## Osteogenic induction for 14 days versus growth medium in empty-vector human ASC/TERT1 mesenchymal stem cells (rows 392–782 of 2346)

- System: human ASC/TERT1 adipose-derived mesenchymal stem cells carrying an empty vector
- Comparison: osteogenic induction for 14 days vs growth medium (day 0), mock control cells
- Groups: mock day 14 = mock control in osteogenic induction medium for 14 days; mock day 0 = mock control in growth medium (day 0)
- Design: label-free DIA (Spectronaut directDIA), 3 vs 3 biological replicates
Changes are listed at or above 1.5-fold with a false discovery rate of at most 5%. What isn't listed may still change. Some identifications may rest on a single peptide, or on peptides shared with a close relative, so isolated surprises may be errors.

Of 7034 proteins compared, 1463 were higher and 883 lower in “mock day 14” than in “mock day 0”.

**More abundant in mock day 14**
Gene name,Fold,Same direction in
EBP,5.3x,3/3
TMBIM6,5.2x,3/3
HNMT,5.2x,3/3
UNC5B,5.2x,3/3
PRKG1,5.2x,3/3
APOE,5.2x,3/3
ENDOD1,5.2x,3/3
COX7B,5.2x,3/3
TRPV2,5.2x,3/3
MBOAT7,5.1x,3/3
PRDM16,5.1x,3/3
SEC61A1,5.1x,3/3
PLIN2,5.1x,3/3
ASS1,5.1x,3/3
SVIL,5x,3/3
ITPR3,4.9x,3/3
CRIM1,4.9x,3/3
RNF170,4.9x,3/3
CLCC1,4.9x,3/3
CPNE8,4.9x,3/3
GNAI1,4.9x,3/3
MICAL1,4.9x,3/3
TNC,4.9x,3/3
HM13,4.8x,3/3
MANBAL,4.8x,3/3
C1orf198,4.8x,3/3
DEGS1,4.8x,3/3
HACD3,4.8x,3/3
RAB43,4.8x,3/3
FMNL1,4.8x,3/3
SNTB1,4.7x,3/3
RAB30,4.7x,3/3
TPM1,4.7x,3/3
C18orf32,4.7x,3/3
LETMD1,4.7x,3/3
NEXN,4.6x,3/3
MAPK13,4.6x,3/3
DDAH2,4.6x,3/3
ADGRE5,4.6x,3/3
DHRS7B,4.6x,3/3
IMPA2,4.6x,3/3
ALDH5A1,4.5x,3/3
COL16A1,4.5x,3/3
LMF2,4.5x,3/3
CNEP1R1,4.5x,3/3
DAD1,4.5x,3/3
HEG1,4.5x,3/3
ITGBL1,4.5x,3/3
LPGAT1,4.4x,3/3
TSPAN14,4.4x,3/3
LOXL3,4.4x,3/3
SEMA3C,4.4x,3/3
GLT8D2,4.4x,3/3
SAR1A,4.4x,3/3
ZMPSTE24,4.4x,3/3
FGD4,4.4x,3/3
PBLD,4.4x,3/3
MAGT1,4.4x,3/3
IFI30,4.4x,3/3
IGFBP4,4.4x,3/3
GGT5,4.3x,3/3
ACAA2,4.3x,3/3
AOX1,4.3x,3/3
SLIT3,4.3x,3/3
CISD3,4.3x,3/3
ACO1,4.3x,3/3
MGLL,4.3x,3/3
KIF27,4.3x,2/2
ELOVL1,4.3x,3/3
PCYOX1L,4.3x,3/3
AKR1C1,4.3x,3/3
PXDN,4.3x,3/3
GPR179,4.3x,3/3
CPT1A,4.2x,3/3
ATP1B1,4.2x,3/3
MYADM,4.2x,3/3
PRUNE2,4.2x,3/3
ANKEF1,4.2x,3/3
SPHK1,4.2x,3/3
RTP1,4.2x,2/2
G6PC3,4.2x,3/3
SIDT2,4.1x,3/3
HSD17B12,4.1x,3/3
XXYLT1,4.1x,3/3
HSPB6,4.1x,3/3
SLC33A1,4.1x,3/3
PDHA2,4.1x,3/3
EPHX1,4.1x,3/3
APOL2,4x,3/3
ENPEP,4x,3/3
BAK1,4x,3/3
CCSER2,4x,3/3
SHROOM3,4x,3/3
SYVN1,4x,3/3
OSMR,3.9x,3/3
LAMA1,3.8x,3/3
SLC67A1,3.8x,3/3
CYB5R1,3.8x,3/3
METTL5,3.8x,3/3
GULP1,3.8x,3/3
BMP1,3.8x,3/3
TRAM1,3.8x,3/3
FAM241A,3.8x,3/3
TMCO1,3.7x,3/3
THBS4,3.7x,3/3
ELOVL5,3.7x,3/3
LTBP2,3.7x,3/3
ANO10,3.7x,3/3
TMEM167A,3.7x,3/3
MTURN,3.7x,3/3
ZNF30,3.7x,3/3
ATL3,3.7x,3/3
MEGF9,3.7x,3/3
SRGN,3.7x,3/3
NAALADL2,3.7x,3/3
SAR1B,3.7x,3/3
PPL,3.7x,3/3
TACC2,3.7x,3/3
MXRA5,3.7x,2/2
ANGPTL2,3.7x,3/3
SELENOT,3.6x,3/3
TGFB1I1,3.6x,3/3
SPARC,3.6x,3/3
USE1,3.6x,3/3
INHBA,3.6x,3/3
P2RY2,3.6x,3/3
EPDR1,3.6x,3/3
CNN1,3.6x,3/3
USP46,3.6x,3/3
SBNO2,3.6x,3/3
LAMB2,3.6x,3/3
LAMA2,3.5x,3/3
HSPA2,3.5x,3/3
ITGB5,3.5x,3/3
RMDN2,3.5x,3/3
DHCR7,3.5x,3/3
ABCB6,3.5x,3/3
RFPL1,3.5x,3/3
APOOL,3.5x,3/3
SQLE,3.5x,3/3
COL1A1,3.4x,3/3
MYL9,3.4x,3/3
FST,3.4x,3/3
SPCS2,3.4x,3/3
JAGN1,3.4x,3/3
CCNYL1,3.4x,3/3
MYLK,3.4x,3/3
FKRP,3.4x,3/3
COL5A2,3.4x,3/3
SMDT1,3.4x,3/3
MGST3,3.4x,3/3
COL6A3,3.4x,3/3
LAMB1,3.4x,3/3
CLIC2,3.3x,3/3
PCYOX1,3.3x,3/3
TNS2,3.3x,3/3
OSTC,3.3x,3/3
RFTN2,3.3x,3/3
SEC11A,3.3x,3/3
NEGR1,3.3x,3/3
IDUA,3.3x,3/3
TMUB1,3.3x,3/3
PPP1R13L,3.3x,3/3
TENM1,3.3x,3/3
DNAJC14,3.3x,3/3
PTPRM,3.3x,3/3
BNIP3,3.3x,3/3
JAKMIP3,3.3x,3/3
VKORC1L1,3.3x,3/3
MNDA,3.3x,3/3
TLR3,3.3x,3/3
NDUFB7,3.3x,3/3
IRAK1,3.2x,3/3
SLC35F6,3.2x,3/3
THBS1,3.2x,3/3
SEC61G,3.2x,3/3
CDC42EP3,3.2x,3/3
LUM,3.2x,3/3
SERINC3,3.2x,2/2
CAV2,3.2x,3/3
SERPING1,3.2x,3/3
HSD17B11,3.2x,3/3
ALG12,3.2x,3/3
MT-CO2,3.2x,3/3
MSR1,3.2x,3/3

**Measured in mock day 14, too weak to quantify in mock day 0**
Gene,Replicates detected
HOGA1,3/3
ALG14,3/3
LIG4,3/3
PCDHGA11,3/3
PDZRN3,3/3
ADAMTS7,3/3
NAPB,3/3
HAUS2,3/3
MEGF6,3/3
ACKR4,3/3
PLCD3,3/3
ALG6,3/3
INPP4B,3/3
ARV1,3/3
JPH2,3/3
SH3RF3,3/3
TMTC1,3/3
ZBTB47,3/3
SLC12A6,3/3
ALPK2,3/3
AHDC1,3/3
IGFBP3,3/3

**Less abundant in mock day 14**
Gene name,Fold,Same direction in
LYRM7,2.6x,3/3
MRGBP,2.5x,2/2
DSN1,2.5x,3/3
GTF2F1,2.5x,3/3
CD109,2.5x,3/3
BOLA2,2.5x,3/3
PRNP,2.5x,3/3
HLA-E,2.5x,3/3
SDCBP,2.5x,3/3
RANGRF,2.5x,2/2
SERPINF1,2.5x,3/3
CEP192,2.5x,2/2
SHROOM1,2.5x,3/3
HMGA2,2.5x,3/3
CCNDBP1,2.5x,3/3
LLPH,2.5x,2/2
TUT7,2.5x,3/3
ASAP1,2.5x,3/3
CBX5,2.5x,3/3
PBX1,2.5x,2/2
C18orf21,2.5x,2/2
SMN1,2.5x,3/3
SACS,2.5x,3/3
NECTIN3,2.5x,3/3
ATXN7L3,2.5x,3/3
NKTR,2.5x,3/3
APOBEC3G,2.5x,3/3
MACROD1,2.5x,3/3
CFDP1,2.5x,3/3
NHSL1,2.5x,3/3
ABCA9,2.4x,3/3
EVI2B,2.4x,3/3
RRP15,2.4x,3/3
PLAUR,2.4x,3/3
BRD2,2.4x,3/3
TIMP1,2.4x,3/3
CHD8,2.4x,3/3
RASA1,2.4x,3/3
ARID5B,2.4x,3/3
RBM23,2.4x,3/3
DNASE1L1,2.4x,3/3
UAP1,2.4x,3/3
PAICS,2.4x,3/3
UTP25,2.4x,3/3
HSPA4L,2.4x,3/3
SCARB1,2.4x,3/3
CACYBP,2.4x,3/3
PYCR1,2.4x,3/3
CBX8,2.4x,2/2
SIPA1L1,2.4x,3/3
TNFAIP3,2.4x,3/3
PAFAH1B3,2.4x,3/3
HMGA1,2.4x,3/3
RABL2A/RABL2B,2.3x,3/3
SOD2,2.3x,3/3
GVINP1,2.3x,3/3
CLNS1A,2.3x,3/3
TBC1D23,2.3x,3/3
STEEP1,2.3x,2/2
NIPSNAP1,2.3x,3/3
RRM1,2.3x,3/3
UTP11,2.3x,3/3
NSD3,2.3x,2/2
TTLL12,2.3x,3/3
POP1,2.3x,3/3
FN1,2.3x,3/3
RBKS,2.3x,3/3
NFKB2,2.3x,3/3
SREK1IP1,2.3x,3/3
DYRK4,2.3x,3/3
DHX40,2.3x,2/2
MIX23,2.3x,3/3
SLC7A6OS,2.3x,3/3
EFHD1,2.3x,3/3
EXOSC1,2.3x,3/3
SPATA18,2.3x,3/3
TPI1,2.2x,3/3
EBAG9,2.2x,3/3
NASP,2.2x,3/3
WBP4,2.2x,3/3
IRS1,2.2x,3/3
EFHD2,2.2x,3/3
EBNA1BP2,2.2x,3/3
DCAF16,2.2x,3/3
MAGED4,2.2x,2/2
PRKCA,2.2x,3/3
MRM1,2.2x,3/3
CDK17,2.2x,3/3
PGK1,2.2x,3/3
RIN1,2.2x,3/3
SULF1,2.2x,3/3
CTHRC1,2.2x,3/3
TCOF1,2.2x,3/3
LIG1,2.2x,2/2
SLC39A14,2.2x,3/3
MRPL41,2.2x,3/3
CHLSN,2.2x,3/3
PLAT,2.2x,3/3
DNAJC9,2.2x,3/3
TRAF3,2.2x,3/3
POLR1E,2.2x,3/3
SRRM1,2.2x,3/3
CLDN11,2.2x,3/3
NOLC1,2.2x,3/3
ZNF609,2.2x,3/3
MSRB2,2.2x,3/3
MEPCE,2.1x,3/3
SERF2,2.1x,3/3
UCHL5,2.1x,3/3
HDDC3,2.1x,3/3
PECR,2.1x,3/3
ZCCHC9,2.1x,3/3
NSUN5,2.1x,3/3
ZNF622,2.1x,3/3
REPS2,2.1x,3/3
DHPS,2.1x,3/3
FAM162A,2.1x,3/3
RPL31,2.1x,3/3
KIAA1549L,2.1x,3/3
ZC3H13,2.1x,3/3
CEP41,2.1x,3/3
BCL7A/BCL7B,2.1x,3/3
SRSF5,2.1x,3/3
JUN,2.1x,3/3
AFF4,2.1x,3/3
DOCK10,2.1x,3/3
KYAT3,2.1x,3/3
ZWILCH,2.1x,3/3
SURF6,2.1x,3/3
AATF,2.1x,3/3
ADGRG6,2.1x,3/3
MRPS26,2.1x,3/3
FNBP4,2.1x,3/3
RPL36A,2.1x,3/3
P4HTM,2.1x,3/3
PDCD4,2.1x,3/3
PNP,2.1x,3/3
TRMT6,2.1x,3/3
DCTPP1,2.1x,3/3
HMGB3,2.1x,3/3
MAML2,2.1x,3/3
BZW2,2.1x,3/3
RBM28,2.1x,3/3
MRPL33,2.1x,3/3
IMPDH2,2x,3/3
MED11,2x,2/2
UBL5,2x,3/3
GIPC2,2x,3/3
CCNT1,2x,3/3
NOL7,2x,3/3
WWC3,2x,3/3
LRP1B,2x,3/3
C17orf75,2x,3/3
UXS1,2x,3/3
DHFR2,2x,3/3
DDX10,2x,3/3
AK5,2x,3/3
PPP1R3G,2x,2/2
USP10,2x,3/3
NAF1,2x,2/2
BCAT1,2x,3/3
LIX1L,2x,3/3
ATAD3B,2x,3/3
ZRANB2,2x,3/3
USP11,2x,3/3
STX10,2x,3/3
PTPRF,2x,3/3
NUP50,2x,3/3
MAGOH,2x,3/3
TAF10,2x,3/3
HSD17B8,2x,3/3
MCAT,2x,3/3
ACOT7,2x,3/3
WRAP53,2x,2/2
MCM5,2x,3/3
THNSL1,2x,3/3
RRP9,2x,3/3
AASDHPPT,2x,3/3
MCM4,2x,3/3
PNKD,2x,3/3
SERAC1,2x,3/3
MTHFS,2x,3/3
PJA2,2x,3/3
ASB17,2x,2/2